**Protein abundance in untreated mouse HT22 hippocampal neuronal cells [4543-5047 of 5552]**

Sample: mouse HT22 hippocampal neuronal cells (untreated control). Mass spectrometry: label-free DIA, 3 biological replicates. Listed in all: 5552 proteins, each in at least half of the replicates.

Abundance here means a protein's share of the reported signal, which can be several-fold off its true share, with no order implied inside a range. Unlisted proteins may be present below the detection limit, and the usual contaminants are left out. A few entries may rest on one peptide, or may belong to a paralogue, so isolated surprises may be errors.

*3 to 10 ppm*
Abhd17b
Abitram
Afg1l
Akap10
Akr1e2
Akt2
Aktip
Alg1
Alkbh8
Ammecr1l
Angptl2
Ankle2
Ankrd13a
Ankzf1
Aplf
Aplp2
Arb2a
Arfgap1
Arfgef1
Arhgap42
Arhgef10l
Arid2
Arih2
Arl6ip6
Armcx2
Arsa
Arxes1
Asb6
Aspa
Atf7
Atg16l2
Atg2a
Atp9b
Atr
Aurka
B3galt6
B3glct
Bag4
Banp
Bcl9l
Bcr
Bfar
Blm
Bloc1s5
Borcs5
Brat1
Brcc3
Brd7
Brd8
Btd
C1galt1c1
C9orf72
Cachd1
Capn5
Cbl
Cbr4
Cbx8
Ccdc137
Ccdc25
Ccdc97
Ccne1
Ccny
Cdc37l1
Cdc42ep3
Cdc42ep4
Cdk13
Cdk5rap1
Cert1
Cfap20
Cfap276
Chd1
Chek1
Chid1
Chka
Chst14
Cimip4
Cit
Cmtm6
Coa6
Cog3
Cog7
Cog8
Coil
Col6a2
Coq8a
Crtc1
Crtc2
Csgalnact2
Cttnbp2nl
Custos
Cwc27
Cyp2c38
Cyp2d26
Cyp2j6
Dab2
Ddx54
Ddx55
Dennd2b
Dhx40
Dhx57
Dipk1a
Dipk2a
Dmap1
Dnajc16
Dnajc24
Dnmbp
Dnttip1
Dusp14
Dym
Ebf1
Ebf3
Ecd
Eef1akmt1
Efcab7
Ehbp1
Ehmt1
Eif2ak4
Eif4ebp1
Elf2
Elovl1
Elp6
Ep300
Ep400
Ercc3
Eri1
Eva1b
Evi5
Exog
Exosc5
Ext1
Extl2
Faah
Fam118b
Fam120c
Fam193a
Fam210a
Fancb
Fbxo28
Fbxo30
Fcgrt
Fcsk
Fibp
Fignl1
Fmnl3
Fnbp1
Fnip1
Fnip2
Frk
Frmd4a
Frmd6
Fyn
Galt
Gas7
Gask1b
Gdpgp1
Gga1
Ggact
Ggct
Ggnbp2
Glb1l
Gmnn
Gna12
Gnptg
Gpam
Gpc1
Gprc5b
Gpx4
Grcc10
Grk2
Grpel2
Gtf2h2
Gtf2h3
Gtpbp3
H2-DMb1
Hacl1
Hectd3
Heg1
Hltf
Hmbs
Hmg20a
Hsbp1
Htt
Idua
Ifrd1
Ift172
Ift56
Ikbkg
Impact
Ing3
Ing4
Inpp5b
Ints6
Irak1
Irak4
Itsn2
Jund
Katnb1
Kbtbd4
Kdm3a
Kdm3b
Kifap3
Kifc3
Klc2
Klhl42
Klhl9
Knstrn
Kti12
Ldlr
Leo1
Lgals8
Lhpp
Limd1
Lin9
Llph
Lrp1b
Lrsam1
Ltbp3
Ltv1
Mafg
Magi3
Map3k7
Mastl
Matn2
Mbd2
Mcoln1
Med1
Med15
Med19
Med20
Med8
Mettl14
Mettl2
Mff
Minpp1
Mitd1
Mllt3
Mmaa
Mocs2
Mon1b
Morf4l1
Mpi
Mrpl16
Mrpl27
Mrpl51
Mrpl53
Mtfr1l
Mtg1
Mthfd2l
Mtif3
Mtmr10
Mtmr12
Mtmr9
Mturn
Mtus1
Myo10
Naa38
Nacc1
Naf1
Nckipsd
Nelfe
Neu1
Nfasc
Nlrp4f
Nol8
Nom1
Nop53
Nr2c1
Nr2c2
Nr3c1
Nrde2
Nrp1
Nrp2
Nsd2
Nuf2
Numb
Nusap1
Oasl1
Osbpl11
Oxld1
Parp2
Parp4
Pask
Pbk
Pcbd2
Pcbp4
Pcdhga4
Pcgf2
Pcid2
Pcif1
Pdcl
Pet117
Pex10
Pex19
Pex6
Pfkfb2
Phaf1
Phf14
Phf8
Phka1
Phka2
Phlpp2
Pias1
Pip5k1a
Pip5k1c
Pithd1
Pkhd1l1
Plekha1
Plekhf2
Plod2
Pmm1
Pnpla6
Polg
Polr1h
Postn
Ppp1r10
Ppp1r12c
Ppp6r2
Pptc7
Prkab1
Prorsd1
Psd3
Purb
Pus7l
Pusl1
Q3UE31 – Uncharacterized protein KIAA0930 homolog
Q8C5K5 – Uncharacterized protein CXorf38 homolog
Q8R092 – Protein C1orf43 homolog
Q91V76 – Ester hydrolase C11orf54 homolog
Q91WD4 – UPF0415 protein C7orf25 homolog
Q9D9H8 – Mitochondrial protein C2orf69 homolog
Rab43
Rabac1
Rabepk
Rabl6
Rad51
Rad51b
Rad54l
Ralgapa1
Rasa4
Rbm4
Rbms3
Rbmx
Rcbtb1
Rchy1
Rcor3
Recql4
Rel
Reps1
Rin1
Rin2
Riok2
Ripk3
Ripor1
Rmdn2
Rmnd1
Rnaseh1
Rnaseh2a
Rnaseh2c
Rnf114
Rnf126
Rnf14
Rnf214
Rnf220
Rnf25
Rpap2
Rpp14
Rps6kb2
Rrp1b
Rrp8
Rsrc1
Rwdd4
Rybp
S100g
S1pr1
Samd1
Sat2
Scaf1
Scarb1
Scfd2
Scrn3
Sema3c
Senp1
Sepsecs
Sgpp1
Sh3d19
Shc1
Sik2
Sipa1
Ski
Slc25a15
Slc29a3
Slc2a6
Slc30a1
Slc30a9
Slc35a1
Slc35f6
Slc7a6os
Smarcd3
Smcr8
Sms
Smtn
Smyd2
Smyd4
Snap29
Sorbs1
Sox9
Spag7
Spice1
Spns1
Srek1
Stau2
Stk17b
Stk25
Stk4
Stx11
Stx2
Stxbp4
Sugp1
Supt7l
Syde1
Syf2
Syne2
Tacc1
Tada1
Taf12
Taf5
Taf6
Taf9
Talpid3
Tango6
Taok3
Tarbp2
Tbck
Terf2ip
Tfdp1
Tgfb1i1
Thbd
Them6
Thoc5
Tigar
Tle3
Tmem167a
Tmem201
Tmem231
Tmem30a
Tmem62
Tnfaip2
Tnk2
Tom1l2
Tox4
Tpst1
Trim24
Trim26
Trim37
Trim65
Trip4
Trmt6
Trub2
Tsc22d4
Tspan3
Ttc3
Tti1
Tubb3
Tut7
Twist2
Ubap2
Ube2j1
Ube2s
Ubp1
Uck1
Unc119
Unk
Urm1
Utp14a
Utp3
Vac14
Vamp5
Vasp
Vegfd
Vipas39
Vma22
Vps33a
Vps41
Washc2
Wbp4
Wdr20
Wdr62
Wdr73
Wdr81
Wdsub1
Wipf1
Xpc
Yy1
Zc3h4
Zdhhc5
Zhx1
Znf280c
Znf462
Znf516
Znf622
Znf771
Znf830
Znfx1
Zranb2
Zwint